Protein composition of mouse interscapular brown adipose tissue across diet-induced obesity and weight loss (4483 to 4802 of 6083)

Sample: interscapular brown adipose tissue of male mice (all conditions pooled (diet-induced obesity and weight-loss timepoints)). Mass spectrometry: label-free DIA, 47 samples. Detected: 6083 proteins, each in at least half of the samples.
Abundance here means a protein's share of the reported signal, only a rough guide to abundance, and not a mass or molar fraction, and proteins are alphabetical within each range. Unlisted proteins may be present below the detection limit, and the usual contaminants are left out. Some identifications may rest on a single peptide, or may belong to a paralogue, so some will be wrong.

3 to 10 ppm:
Aaas [P58742]
Abat [P61922]
Abca1 [P41233]
Abcc10 [Q8R4P9]
Adgre5 [Q9Z0M6]
Afp [P02772]
Agpat5 [Q9D1E8]
Akap10 [O88845]
Akap8 [Q9DBR0]
Akt1 [P31750]
Alg11 [Q3TZM9]
Alg14 [Q9D081]
Alg3 [Q8K2A8]
Alkbh7 [Q9D6Z0]
Anapc4 [Q91W96]
Angptl2 [Q9R045]
Ankrd13a [Q80UP5]
Ankrd40 [Q5SUE8]
Arfip2 [Q8K221]
Arfrp1 [Q8BXL7]
Arhgap5 [P97393]
Ascc1 [Q9D8Z1]
Atp11c [Q9QZW0]
Atpsckmt [Q9D1Z3]
Aven [Q9D9K3]
B4galt1 [P15535]
Bag2 [Q91YN9]
Bcas3 [Q8CCN5]
Bcorl1 [A2AQH4]
Bcr [Q6PAJ1]
Bltp3b [A2RSJ4]
C2cd2 [E9Q3C1]
C2cd2l [Q80X80]
Casq2 [O09161]
Cc2d1b [Q8BRN9]
Ccdc134 [Q8C7V8]
Ccser2 [Q3UHI0]
Cd44 [P15379]
Cd55 [Q61475]
Cd82 [P40237]
Cdc73 [Q8JZM7]
Cdkn2aip [Q8BI72]
Cend1 [Q9JKC6]
Cert1 [Q9EQG9]
Chil3 [O35744]
Ciao2b [Q9D187]
Cidec [P56198]
Cmklr1 [P97468]
Cnpy3 [Q9DAU1]
Cobll1 [Q3UMF0]
Cog5 [Q8C0L8]
Col4a3 [Q9QZS0]
Cox6a2 [P43023]
Cpm [Q80V42]
Cpn1 [Q9JJN5]
Cpsf1 [Q9EPU4]
Cptp [Q8BS40]
Cstf2 [Q8BIQ5]
Ctdsp1 [P58466]
Ctr9 [Q62018]
Cwc27 [Q3TKY6]
D3Ertd751e [Q8BGN2]
Dapk2 [Q8VDF3]
Dcaf11 [Q91VU6]
Ddx56 [Q9D0R4]
Def6 [Q8C2K1]
Dennd5a [Q6PAL8]
Dhrs13 [Q5SS80]
Dhrs7c [Q8CHS7]
Dnaaf5 [B9EJR8]
Dnah2 [P0C6F1]
Dnajc16 [Q80TN4]
Dnajc25 [A2ALW5]
Dock6 [Q8VDR9]
Dpp4 [P28843]
Dtx3l [Q3UIR3]
Dus2 [Q9D7B1]
Ece1 [Q4PZA2]
Eepd1 [Q3TGW2]
Efemp1 [Q8BPB5]
Eif2d [Q61211]
Elmo2 [Q8BHL5]
Emilin2 [Q8K482]
Eml3 [Q8VC03]
Enpp5 [Q9EQG7]
Erc1 [Q99MI1]
Esrra [O08580]
Etnk1 [Q9D4V0]
Exoc1 [Q8R3S6]
Exosc6 [Q8BTW3]
F8a1 [Q00558]
Fam204a [Q8C6C7]
Fam20b [Q8VCS3]
Fbln1 [Q08879]
Fcsk [Q7TMC8]
Fhip2a [Q8CDM8]
Fhip2b [Q80YR2]
Focad [A2AKG8]
Frg1 [P97376]
Fto [Q8BGW1]
Galns [Q571E4]
Galt [Q03249]
Gas1 [Q01721]
Gbp3 [Q61107]
Golga3 [P55937]
Golga5 [Q9QYE6]
Gripap1 [Q8VD04]
Grk6 [O70293]
Gsdmd [Q9D8T2]
Gtpbp6 [Q3U6U5]
Gucy1a1 [Q9ERL9]
Hcls1 [P49710]
Hdac3 [O88895]
Heatr5a [Q5PRF0]
Hif1an [Q8BLR9]
Hsd3b6 [O35469]
Hspa14 [Q99M31]
Icam1 [P13597]
Idnk [Q8R0J8]
Ifit1 [Q64282]
Igkv9-120 [P01639]
Ikbkb [O88351]
Ints11 [Q9CWS4]
Ipo13 [Q8K0C1]
Irag1 [Q9WUX5]
Itga3 [Q62470]
Itga5 [P11688]
Itgav [P43406]
Itgb2 [P11835]
Itgb4 [A2A863]
Iws1 [Q8C1D8]
Jam2 [Q9JI59]
Jcad [Q5DTX6]
Jmjd6 [Q9ERI5]
Jsrp1 [Q3MI48]
Kcmf1 [Q80UY2]
Kifbp [Q6ZPU9]
Klkb1 [P26262]
Kntc1 [Q8C3Y4]
Krtcap2 [Q5RL79]
Lgalsl [Q8VED9]
Lhpp [Q9D7I5]
Lima1 [Q9ERG0]
Lrrc20 [Q8CI70]
Lrrc8c [Q8R502]
Ltc4s [Q60860]
Lyrm9 [Q3UN90]
Lyve1 [Q8BHC0]
Maea [Q4VC33]
Man2a1 [P27046]
Map4k5 [Q8BPM2]
Mapre2 [Q8R001]
Mbd2 [Q9Z2E1]
Mbl1 [P39039]
Med30 [Q9CQI9]
Mettl15 [Q9DCL4]
Mib1 [Q80SY4]
Micu1 [Q8VCX5]
Mlf2 [Q99KX1]
Mlxipl [Q99MZ3]
Mms19 [Q9D071]
Mogat1 [Q91ZV4]
Mov10 [P23249]
Mpdz [Q8VBX6]
Mttp [O08601]
Myorg [Q69ZQ1]
Naa40 [Q8VE10]
Nasp [Q99MD9]
Ncbp2 [Q9CQ49]
Nck2 [O55033]
Nelfb [Q8C4Y3]
Nfkbia [Q9Z1E3]
Nhlrc3 [Q8CCH2]
Nop16 [Q9CPT5]
Nr3c1 [P06537]
Nrip2 [Q9JHR9]
Ntan1 [Q64311]
Nucks1 [Q80XU3]
Nudcd1 [Q6PIP5]
Nudcd3 [Q8R1N4]
Oas1a [P11928]
Ocrl [Q6NVF0]
Ovca2 [Q9D7E3]
Ig kappa chain V-III region ABPC 22/PC 9245 (P01662)
Ig heavy chain V region 5-84 (P18525)
P2rx4 [Q9JJX6]
P3h1 [Q3V1T4]
Paf1 [Q8K2T8]
Pak1ip1 [Q9DCE5]
Papss2 [O88428]
Pcbp3 [P57722]
Pcid2 [Q8BFV2]
Pdgfrb [P05622]
Pelo [Q80X73]
Pelp1 [Q9DBD5]
Perm1 [Q149B8]
Pex11g [Q6P6M5]
Pgghg [Q8BP56]
Pglyrp2 [Q8VCS0]
Phkg1 [P07934]
Pigo [Q9JJI6]
Plcb1 [Q9Z1B3]
Plekhf1 [Q3TB82]
Plxdc2 [Q9DC11]
Poglut3 [G5E897]
Pomgnt1 [Q91X88]
Pparg [P37238]
Ppm1k [Q8BXN7]
Ppp1r10 [Q80W00]
Ppp1r14b [Q62084]
Ppp1r8 [Q8R3G1]
Ppp1r9b [Q6R891]
Ppp4c [P97470]
Ppp6r1 [Q7TSI3]
Pqbp1 [Q91VJ5]
Prkg1 [P0C605]
Prrc2a [Q7TSC1]
Pten [O08586]
Ptgr1 [Q91YR9]
Ptgs1 [P22437]
Ptpn14 [Q62130]
UPF0449 protein C19orf25 homolog (Q9D7E4)
Rab31 [Q921E2]
Rab3ip [Q68EF0]
Rad21 [Q61550]
Rasa3 [Q60790]
Rassf2 [Q8BMS9]
Raver1 [Q9CW46]
Rbfa [Q6P3B9]
Rbm17 [Q8JZX4]
Rbm22 [Q8BHS3]
Rbm42 [Q91V81]
Rcn1 [Q05186]
Relch [Q148V7]
Retreg2 [Q6NS82]
Rgl2 [Q61193]
Rgs10 [Q9CQE5]
Rgs3 [Q9DC04]
Rilp [Q5ND29]
Ripor1 [Q68FE6]
Rps6ka4 [Q9Z2B9]
Rps6ka5 [Q8C050]
Rufy3 [Q9D394]
Ryr3 [A2AGL3]
Saa4 [P31532]
Scd2 [P13011]
Scrn1 [Q9CZC8]
Sdc4 [O35988]
Septin5 [Q9Z2Q6]
Sh3bgr [Q9WUZ7]
Sh3pxd2a [O89032]
Shoc2 [O88520]
Sidt2 [Q8CIF6]
Sirt1 [Q923E4]
Slc25a33 [Q3TZX3]
Slc2a3 [P32037]
Slc35d1 [A2AKQ0]
Slc43a3 [A2AVZ9]
Slc50a1 [Q9CXK4]
Smarca2 [Q6DIC0]
Sms [P97355]
Snx15 [Q91WE1]
Snx4 [Q91YJ2]
Sparcl1 [P70663]
Spast [Q9QYY8]
Spg21 [Q9CQC8]
Sppl2a [Q9JJF9]
Sptlc1 [O35704]
Srgap2 [Q91Z67]
Stat5b [P42232]
Stk16 [O88697]
Sumo2 [P61957]
Sympk [Q80X82]
Tbc1d24 [Q3UUG6]
Tbce [Q8CIV8]
Tbk1 [Q9WUN2]
Tbl1x [Q9QXE7]
Tcf25 [Q8R3L2]
Tcof1 [O08784]
Tep1 [P97499]
Tfcp2 [Q9ERA0]
Thumpd3 [P97770]
Tmco3 [Q8BH01]
Tmem168 [Q91VX9]
Tmem35a [Q9D328]
Tmem41b [Q8K1A5]
Tmem94 [Q7TSH8]
Tns3 [Q5SSZ5]
Top3b [Q9Z321]
Tsc22d1 [P62500]
Tubb1 [A2AQ07]
Twnk [Q8CIW5]
Txndc9 [Q9CQ79]
Tyw1 [Q8BJM7]
Tyw5 [A2RSX7]
Uaca [Q8CGB3]
Ubr1 [O70481]
Urm1 [Q9D2P4]
Usp12 [Q9D9M2]
Usp16 [Q99LG0]
Usp30 [Q3UN04]
Usp40 [Q8BWR4]
Usp47 [Q8BY87]
Usp8 [Q80U87]
Vcpip1 [Q8CDG3]
Vps37c [Q8R105]
Vps39 [Q8R5L3]
Wapl [Q65Z40]
Washc3 [Q9CR27]
Wdr45 [Q91VM3]
Whr1 [Q9JHN8]
Xiap [Q60989]
Xpo5 [Q924C1]
Yif1a [Q91XB7]
Zer1 [Q80ZJ6]
Zfyve16 [Q80U44]
Zfyve26 [Q5DU37]
Zfyve27 [Q3TXX3]
Znf148 [Q61624]
Znf598 [Q80YR4]